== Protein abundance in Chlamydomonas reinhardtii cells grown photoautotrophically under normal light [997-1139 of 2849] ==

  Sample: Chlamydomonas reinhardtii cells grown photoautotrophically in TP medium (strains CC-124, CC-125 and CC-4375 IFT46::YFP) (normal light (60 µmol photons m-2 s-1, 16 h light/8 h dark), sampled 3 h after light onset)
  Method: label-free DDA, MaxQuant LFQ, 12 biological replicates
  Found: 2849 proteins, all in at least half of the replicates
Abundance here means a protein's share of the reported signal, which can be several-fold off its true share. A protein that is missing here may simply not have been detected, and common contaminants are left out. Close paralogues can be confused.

LPA1 (Photosystem-II repair protein___(1 of 1) PF11998//PF13414 - Protein of unknown function (DUF3493) (DUF3493) // TPR repeat (TPR_11)): 100 ppm; CHLRE_11g467778v5 ((1 of 1) K00761 - uracil phosphoribosyltransferase (upp, UPRT)): 100 ppm; EFG12 (Putative organellar translation elongation factor EFG/EF2___(1 of 1) PTHR23115:SF165 - TYPA-LIKE TRANSLATION ELONGATION FACTOR SVR3-RELATED): 100 ppm; CHLRE_10g428200v5 ((1 of 1) PTHR24012:SF492 - HETEROGENEOUS NUCLEAR RIBONUCLEOPROTEIN A0): 100 ppm; CHLRE_03g145727v5 (tyrosine--tRNA ligase): 100 ppm; CHLRE_10g457700v5 (calcium/calmodulin-dependent protein kinase type 1D-like___(1 of 1) K08794 - calcium/calmodulin-dependent protein kinase I (CAMK1)): 100 ppm; CHLRE_06g303300v5 (Peptidyl-prolyl cis-trans isomerase CYP38-like PsbQ-like domain-containing protein): 100 ppm; RFK2 (Riboflavin kinase___(1 of 1) PTHR22749//PTHR22749:SF2 - RIBOFLAVIN KINASE/FMN ADENYLYLTRANSFERASE // RIBOFLAVIN KINASE): 99 ppm; PBB1 (20S proteasome beta subunit B, type beta 2___(1 of 1) K02739 - 20S proteasome subunit beta 2 (PSMB7)): 99 ppm; CHLRE_17g742450v5 (Similar to Glutathione S-Transferase___(1 of 6) K00799 - glutathione S-transferase (GST, gst)): 99 ppm; ACLB1 (ATP citrate lyase, subunit B___(1 of 2) 2.3.3.8 - ATP citrate synthase / Citric cleavage enzyme): 99 ppm; THO3 (Oligoendopeptidase___(1 of 1) 3.4.24.70 - Oligopeptidase A): 99 ppm; PYR2 (Aspartate carbamoyltransferase___(1 of 1) 2.1.3.2 - Aspartate carbamoyltransferase / Carbamylaspartotranskinase): 98 ppm; RPT2 (26S proteasome regulatory subunit___(1 of 1) K03062 - 26S proteasome regulatory subunit T2 (PSMC1, RPT2)): 98 ppm; CHLRE_12g533050v5 ((1 of 1) K14538 - nuclear GTP-binding protein (NUG1, GNL3)): 98 ppm; COPD1 (Delta subunit of COP-I complex___(1 of 1) PTHR10121 - COATOMER SUBUNIT DELTA): 98 ppm; NDA3 (Mitochondrial NADH dehydrogenase___(1 of 1) PTHR22912:SF180 - 3-PHENYLPROPIONATE/CINNAMIC ACID DIOXYGENASE FERREDOXIN--NAD(+) REDUCTASE COMPONENT): 98 ppm; CHLRE_12g499800v5 (//unknown protein//): 98 ppm; CFAP20 (Cilia- and flagella-associated protein 20): 97 ppm, seen in 9 of 12; MAGOH (Mago nashi component of the Exon Junction Complex___(1 of 1) K12877 - protein mago nashi (MAGOH)): 97 ppm; CHLRE_10g463370v5 (Uncharacterized protein): 97 ppm; CHLRE_16g688050v5 ((1 of 1) PTHR32091//PTHR32091:SF0 - FAMILY NOT NAMED // EUKARYOTIC INITIATION FACTOR 4B-RELATED): 97 ppm; CHLRE_14g627488v5 ((1 of 1) K02434 - aspartyl-tRNA(Asn)/glutamyl-tRNA(Gln) amidotransferase subunit B (gatB, PET112)): 97 ppm; RBCMT1 (ribulose-1,5 bisphosphate carboxylase oxygenase large subunit N-methyltransferase, putative___(1 of 1) K00592): 97 ppm; CHLRE_12g483650v5 ((1 of 3) PTHR11584//PTHR11584:SF316 - SERINE/THREONINE PROTEIN KINASE // SERINE/THREONINE-PROTEIN KINASE STN7, CHLOROPLASTIC): 97 ppm; CPLD10 (HCF173 homolog___(1 of 1) PTHR10366//PTHR10366:SF343 - NAD DEPENDENT EPIMERASE/DEHYDRATASE // SUBFAMILY NOT NAMED): 97 ppm; NUOB18 (NADH:ubiquinone oxidoreductase 10 kDa subunit___(1 of 1) K03963 - NADH dehydrogenase (ubiquinone) 1 beta subcomplex subunit 7 (NDUFB7)): 97 ppm, seen in 11 of 12.
MDY2 (NAD-dependent malate dehydrogenase___(1 of 1) PTHR11540:SF27 - MALATE DEHYDROGENASE, GLYOXYSOMAL-RELATED): 96 ppm; CHLRE_12g508500v5 ((1 of 2) 3.4.17.4 - Gly-Xaa carboxypeptidase / Glycine carboxypeptidase): 96 ppm; CHLRE_12g507150v5 (//unknown protein//): 96 ppm; NUOS6 (NADH:ubiquinone oxidoreductase 16.3 kDa subunit___(1 of 1) PTHR13156 - NADH-UBIQUINONE OXIDOREDUCTASE 13 KD-A SUBUNIT): 96 ppm; CHLRE_17g722650v5 (//unknown protein//): 96 ppm; TIC22 (22 kDa translocon at the inner membrane of chloroplasts___(1 of 1) PTHR33926//PTHR33926:SF2 - FAMILY NOT NAMED // PROTEIN TIC 22, CHLOROPLASTIC): 95 ppm; CHLRE_03g169900v5 (//unknown protein//): 95 ppm; TSG2 (Glycyl-tRNA synthetase___(1 of 1) K14164 - glycyl-tRNA synthetase (glyQS)): 95 ppm; HIS7 (Imidazole glycerol phosphate synthase___(1 of 1) K01663 - glutamine amidotransferase / cyclase (HIS7)): 95 ppm; SUFB (Iron-sulfur cluster assembly protein___(1 of 1) PTHR30508:SF1 - UPF0051 PROTEIN ABCI8, CHLOROPLASTIC-RELATED): 95 ppm; CHLRE_16g651923v5 ((1 of 1) PTHR10668//PTHR10668:SF5 - PHYTOENE DEHYDROGENASE // BIOGENESIS OF LYSOSOME-RELATED ORGANELLES COMPLEX 1 SUBUNIT 2): 95 ppm; CHLRE_02g143650v5 (//unknown protein//): 94 ppm; CGL105 (Long-chain-fatty-acid--CoA ligase): 94 ppm; DRP2 (Dynamin-related GTPase, involved in circadian rhythms___(1 of 1) K01528 - dynamin GTPase (DNM)): 94 ppm; CSK6 (Casein kinase II-related Ser/Thr kinase, alpha chain___(1 of 3) K03097 - casein kinase II subunit alpha (CSNK2A)): 94 ppm; TSE2 (Glutamyl/glutaminyl-tRNA synthetase___(1 of 2) 6.1.1.17 - Glutamate--tRNA ligase / Glutamyl-tRNA synthetase): 94 ppm; PBD1 (20S proteasome beta subunit D, type 2___(1 of 1) K02734 - 20S proteasome subunit beta 4 (PSMB2)): 94 ppm; CHLRE_09g386735v5 (Acetyltransferase component of pyruvate dehydrogenase complex): 94 ppm; CHLRE_17g726850v5 (Similar to Sjogren Syndrome Antigen A2___(1 of 3) K11089 - 60 kDa SS-A/Ro ribonucleoprotein (TROVE2, SSA2)): 94 ppm; CHLRE_16g687294v5 ((1 of 1) PTHR10949//PTHR10949:SF11 - LIPOYL SYNTHASE // SUBFAMILY NOT NAMED): 94 ppm, seen in 11 of 12; FKB16-8 (Peptidyl-prolyl cis-trans isomerase, FKBP-type___(1 of 14) KOG0544 - FKBP-type peptidyl-prolyl cis-trans isomerase): 93 ppm; UBC2 (E2 Ubiquitin conjugating enzyme___(1 of 1) PTHR24067//PTHR24067:SF46 - UBIQUITIN-CONJUGATING ENZYME E2 // LD28904P): 93 ppm; POA5 (20S proteasome alpha subunit E___(1 of 1) K02729 - 20S proteasome subunit alpha 5 (PSMA5)): 93 ppm; CHLRE_02g110350v5 ((1 of 18) PTHR10774 - EXTENDED SYNAPTOTAGMIN-RELATED): 93 ppm, seen in 10 of 12; FKB15-1 (Peptidyl-prolyl cis-trans isomerase, FKBP-type___(1 of 1) PTHR10516//PTHR10516:SF293 - PEPTIDYL-PROLYL CIS-TRANS ISOMERASE // SUBFAMILY NOT NAMED): 92 ppm; IDH1: 92 ppm; PAT2 (Phosphate acetyltransferase___(1 of 2) 2.3.1.8 - Phosphate acetyltransferase / Phosphotransacetylase): 92 ppm.
POA2 (20S proteasome alpha subunit B___(1 of 1) K02726 - 20S proteasome subunit alpha 2 (PSMA2)): 92 ppm; CHLRE_14g615950v5 ((1 of 2) K03235 - elongation factor 3 (EF3, TEF3)): 92 ppm; CHLRE_16g674800v5 (//unknown protein//): 92 ppm; WHI (Whirly domain protein___(1 of 1) PTHR31745//PTHR31745:SF1 - FAMILY NOT NAMED // SINGLE-STRANDED DNA-BINDING PROTEIN WHY2, MITOCHONDRIAL): 92 ppm, seen in 11 of 12; CHLRE_07g356600v5 ((1 of 1) PTHR13096 - MINA53 MYC INDUCED NUCLEAR ANTIGEN): 92 ppm; CHLRE_11g467640v5 (//unknown protein//): 92 ppm, seen in 9 of 12; OPR36 (OctotricoPeptide Repeat Protein___(1 of 85) PTHR21228 - FAST LEU-RICH DOMAIN-CONTAINING): 91 ppm; CHLRE_12g556250v5 (Septin-like protein___(1 of 1) K16944 - septin 7 (SEPT7, CDC3)): 91 ppm; LAL3 (La-domain RNA-binding protein___(1 of 1) K18757 - la-related protein 1 (LARP1)): 91 ppm; CHLRE_17g707900v5 (//unknown protein//): 91 ppm; CEP2 (Cysteine endopeptidase___(1 of 2) 3.4.22.14 - Actinidain / Actinidin): 91 ppm, seen in 11 of 12; PGL2 (6-phosphogluconolactonase___(1 of 2) 3.1.1.31 - 6-phosphogluconolactonase): 91 ppm; CGL38 (Conserved in the Green Lineage): 91 ppm, seen in 8 of 12; STA11 (4-alpha-glucanotransferase___(1 of 1) PTHR32438//PTHR32438:SF5 - FAMILY NOT NAMED // 4-ALPHA-GLUCANOTRANSFERASE DPE1, CHLOROPLASTIC/AMYLOPLASTIC): 91 ppm; CHLRE_03g202113v5 ((1 of 1) 6.3.2.6 - Phosphoribosylaminoimidazolesuccinocarboxamide synthase / SAICARs): 91 ppm; HEL65 (DEAD box ATP-dependent RNA helicase___(1 of 1) PTHR24031:SF155 - DEAD-BOX ATP-DEPENDENT RNA HELICASE 3, CHLOROPLASTIC): 90 ppm; MAPK6 (Mitogen-Activated Protein Kinase 6___(1 of 3) K04371 - mitogen-activated protein kinase 1/3 (MAPK1_3)): 90 ppm; CHLRE_11g468353v5 ((1 of 2) PTHR11537//PTHR11537:SF14 - VOLTAGE-GATED POTASSIUM CHANNEL // SUBFAMILY NOT NAMED): 90 ppm, seen in 10 of 12; CHLRE_04g218150v5 (Phosphoprotein phosphatase 2C-related___(1 of 14) KOG0698 - Serine/threonine protein phosphatase): 90 ppm; SHKF1 (Shikimate kinase___(1 of 1) 2.7.1.71 - Shikimate kinase): 90 ppm; CHLRE_07g345500v5 ((1 of 1) PF13875 - Domain of unknown function (DUF4202) (DUF4202)): 89 ppm; TAB2 (conserved chloroplast PsaB RNA binding protein___(1 of 1) PTHR34556:SF2 - F17A17.35 PROTEIN): 89 ppm; CHLRE_03g145967v5 ((1 of 1) PTHR11586:SF1 - NUCLEIC ACID-BINDING, OB-FOLD-LIKE PROTEIN): 89 ppm; FAP33 (Flagellar Associated Protein 33___(1 of 34) PTHR24198 - ANKYRIN REPEAT AND PROTEIN KINASE DOMAIN-CONTAINING PROTEIN): 89 ppm; NUO21 (NADH:ubiquinone oxidoreductase 13 kDa subunit___(1 of 1) PF10785 - NADH-ubiquinone oxidoreductase complex I, 21 kDa subunit (NADH-u_ox-rdase)): 89 ppm, seen in 11 of 12; CHLRE_06g263300v5 ((1 of 2) PTHR12652 - PEROXISOMAL BIOGENESIS FACTOR 11): 89 ppm, seen in 8 of 12; CHLRE_02g144005v5 ((1 of 5) 2.3.1.43 - Phosphatidylcholine--sterol O-acyltransferase / Phospholipid--cholesterol acyltransferase): 89 ppm.
CHLRE_04g216950v5 ((1 of 1) 2.3.1.180 - Beta-ketoacyl-[acyl-carrier-protein] synthase III / KASIII): 88 ppm; CHLRE_10g456750v5 (dehydroascorbate reductase___(1 of 1) 1.8.5.1): 88 ppm; TSQ1 (Glutaminyl-tRNA synthetase___(1 of 1) 6.1.1.18 - Glutamine--tRNA ligase / Glutaminyl-tRNA synthetase): 88 ppm; ATPVC (Vacuolar ATP synthase subunit C___(1 of 1) K02148 - V-type H+-transporting ATPase subunit C (ATPeV1C, ATP6C)): 88 ppm; PRO1 (Profilin___(1 of 1) K05759 - profilin (PFN)): 88 ppm, seen in 10 of 12; POA6 (20S proteasome alpha subunit F___(1 of 1) K02725 - 20S proteasome subunit alpha 6 (PSMA1)): 88 ppm; CHLRE_09g416800v5 (//unknown protein//): 87 ppm; FAP15 (Flagellar Associated Protein 15___(1 of 1) K06269 - serine/threonine-protein phosphatase PP1 catalytic subunit (PPP1C)): 87 ppm; CHLRE_05g242350v5 (P-type Ca(2+) transporter): 87 ppm; CHLRE_01g035350v5 ((1 of 1) K07512 - mitochondrial trans-2-enoyl-CoA reductase (MECR, NRBF1)): 87 ppm; Cre08.g364650.t1.1 ((1 of 3) 6.1.1.10 - Methionine--tRNA ligase / MetRS): 87 ppm; FAP214 (Flagellar Associated Protein 214___(1 of 4) 3.1.1.4 - Phospholipase A(2) / Phospholipase A2): 87 ppm; NUOA8 (ubiquinol-cytochrome c oxidoreductase chaperone___(1 of 1) K03952 - NADH dehydrogenase (ubiquinone) 1 alpha subcomplex subunit 8 (NDUFA8)): 87 ppm, seen in 7 of 12; TSI (isoleucyl-tRNA synthetase___(1 of 2) K01870 - isoleucyl-tRNA synthetase (IARS, ileS)): 86 ppm; LCI11B (Low-CO2-inducible membrane protein___(1 of 10) PF01062 - Bestrophin, RFP-TM, chloride channel (Bestrophin)): 86 ppm, seen in 10 of 12; NUOB8 (NADH:ubiquinone oxidoreductase 11 kDa subunit___(1 of 1) K03946 - NADH dehydrogenase (ubiquinone) 1 alpha subcomplex subunit 2 (NDUFA2)): 86 ppm; CHLRE_06g279850v5 (Putative dehydrogenase___(1 of 1) PTHR14194//PTHR14194:SF78 - NITROGEN METABOLIC REGULATION PROTEIN NMR-RELATED // SUBFAMILY NOT NAMED): 86 ppm; NGB1 (Nucleolar GTP-binding protein___(1 of 1) PTHR11702//PTHR11702:SF4 - DEVELOPMENTALLY REGULATED GTP-BINDING PROTEIN-RELATED // NUCLEOLAR GTP-BINDING PROTEIN 1): 86 ppm, seen in 11 of 12; CPLD44 (conserved expressed thylakoid lumenal protein-like___(1 of 3) PF13599): 86 ppm; PRPS10 (Chloroplast Ribosomal Protein S1___(1 of 1) K02946 - small subunit ribosomal protein S10 (RP-S10, MRPS10, rpsJ)): 85 ppm, seen in 11 of 12; CHLRE_12g524400v5 ((1 of 1) PTHR11977//PTHR11977:SF16 - VILLIN // VILLIN-LIKE PROTEIN QUAIL): 85 ppm; RHM2 (dTDP-glucose 4,6-dehydratase___(1 of 1) K12450 - UDP-glucose 4,6-dehydratase (RHM)): 85 ppm; CPLD49 (saccharopine dehydrogenase-like protein___(1 of 2) PF03435 - Saccharopine dehydrogenase NADP binding domain (Sacchrp_dh_NADP)): 85 ppm; CHLRE_16g657350v5 ((1 of 4) PTHR24343//PTHR24343:SF167 - SERINE/THREONINE KINASE // SUBFAMILY NOT NAMED): 85 ppm; RPN3 (26S proteasome regulatory subunit___(1 of 1) K03033 - 26S proteasome regulatory subunit N3 (PSMD3, RPN3)): 85 ppm; RAD23 (UV excision repair protein___(1 of 1) K10839 - UV excision repair protein RAD23 (RAD23, HR23)): 84 ppm; CHLRE_11g467773v5 (//unknown protein//): 84 ppm.
CHLRE_03g164700v5 (//unknown protein//): 84 ppm; CHLRE_09g401900v5 (//unknown protein//): 84 ppm; CHLRE_02g147302v5 (Aminotransferase class I/classII large domain-containing protein): 84 ppm; PKL1 (Protein Phosphatase 1 beta___(1 of 1) PTHR11668//PTHR11668:SF252 - SERINE/THREONINE PROTEIN PHOSPHATASE // SERINE/THREONINE-PROTEIN PHOSPHATASE BSL2-RELATED): 83 ppm; CHLRE_12g556600v5 (NADP-dependent glyceraldehyde-3-phosphate dehydrogenase): 83 ppm; TRPA1 (Tryptophan synthetase alpha subunit___(1 of 1) 4.1.2.8//4.2.1.20 - Indole-3-glycerol-phosphate lyase / TSA // Tryptophan synthase / Tryptophan synthetase): 83 ppm; CHLRE_06g307450v5 (SF3A1 splicing factor 3a, subunit 1___(1 of 1) K12825 - splicing factor 3A subunit 1 (SF3A1, SAP114)): 83 ppm; CHLRE_12g532100v5 (//unknown protein//): 83 ppm; CHLRE_16g679800v5 ((1 of 2) PTHR17630//PTHR17630:SF43 - DIENELACTONE HYDROLASE // SUBFAMILY NOT NAMED): 83 ppm; ERF1 (Eukaryotic release factor___(1 of 1) K03265 - peptide chain release factor subunit 1 (ETF1, ERF1)): 83 ppm; CHLRE_03g192350v5 (Kelch repeat protein): 83 ppm, seen in 11 of 12; CHLRE_13g576760v5 ((1 of 6) PTHR14154//PTHR14154:SF5 - UPF0041 BRAIN PROTEIN 44-RELATED // EARLY LIGHT-INDUCED PROTEIN 1, CHLOROPLASTIC-RELATED): 83 ppm, seen in 11 of 12; PRP19 (Spliceosome Component, nuclear pre-mRNA splicing factor___(1 of 1) K10599 - pre-mRNA-processing factor 19 (PRPF19, PRP19)): 82 ppm; RPT5 (26S proteasome regulatory subunit___(1 of 1) K03065 - 26S proteasome regulatory subunit T5 (PSMC3, RPT5)): 82 ppm; CHLRE_17g732250v5 (//unknown protein//): 82 ppm; PRPL27 (Chloroplast ribosomal protein L27___(1 of 2) K02899 - large subunit ribosomal protein L27 (RP-L27, MRPL27, rpmA)): 82 ppm, seen in 9 of 12; TAL1 (Transaldolase___(1 of 1) PTHR10683//PTHR10683:SF6 - TRANSALDOLASE // TRANSALDOLASE-RELATED): 82 ppm, seen in 8 of 12; RIB72 (Protofilament ribbon protein of flagellar microtubules___(1 of 2) PTHR12086:SF9 - EF-HAND DOMAIN-CONTAINING PROTEIN 1): 82 ppm; GSK3 (Glycogen Synthase Kinase 3___(1 of 1) K03083 - glycogen synthase kinase 3 beta (GSK3B)): 82 ppm; CHLRE_13g603225v5 ((1 of 2) K03924 - MoxR-like ATPase (moxR)): 82 ppm; CHLRE_06g282000v5 (starch synthase): 82 ppm; LCID (Low-CO2 inducible protein D): 82 ppm; CHLRE_17g696250v5 ((1 of 2) K03260 - translation initiation factor 4G (EIF4G)): 82 ppm; PRX6 (Peroxiredoxin Q___(1 of 2) K03564 - peroxiredoxin Q/BCP (BCP, PRXQ, DOT5)): 81 ppm; FAP294 (Coiled-Coil Flagellar Associated Protein 294___(1 of 5) PF13391 - HNH endonuclease (HNH_2)): 81 ppm; ARH1: 81 ppm; CHLRE_02g085950v5 ((1 of 1) PTHR33415//PTHR33415:SF3 - FAMILY NOT NAMED // EMB514): 81 ppm.
SUM1 (Small ubiquitin-like modifier___(1 of 3) K12160 - small ubiquitin-related modifier (SUMO, SMT3)): 81 ppm; CHLRE_14g633550v5 (Sterol carrier/transfer protein___(1 of 1) 2.3.1.176 - Propanoyl-CoA C-acyltransferase / Sterol carrier protein-X): 81 ppm; AGO3 (Argonaute-like protein___(1 of 2) K11593 - eukaryotic translation initiation factor 2C (ELF2C, AGO)): 81 ppm; FPS1: 81 ppm; RPPK1 (Ribose-phosphate pyrophosphokinase___(1 of 1) K00948 - ribose-phosphate pyrophosphokinase (PRPS, prsA)): 81 ppm; PFD2 (Prefoldin molecular chaperone, subunit 2___(1 of 1) K09549 - prefoldin subunit 2 (PFDN2)): 81 ppm; CHLRE_10g421700v5 (Glycerol-3-phosphate dehydrogenase [NAD(+)]): 80 ppm; CHLRE_06g292500v5 (Uncharacterized protein): 80 ppm, seen in 11 of 12.